## Sus scrofa PIEZO1, Piezo-type mechanosensitive ion channel component

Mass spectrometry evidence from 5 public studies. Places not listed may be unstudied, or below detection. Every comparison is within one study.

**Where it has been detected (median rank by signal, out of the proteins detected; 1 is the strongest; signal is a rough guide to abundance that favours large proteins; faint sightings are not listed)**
- anterior pituitary cells; rank 2000 of 6400 (1 study)
- pancreas; rank 2200 of 6000 (1 study)
- pancreatic ductal organoids; rank 2800 of 8300 (1 study)
- lung; rank 3400 of 6100 (1 study)
- lung; rank 3100 of 4600 (1 study)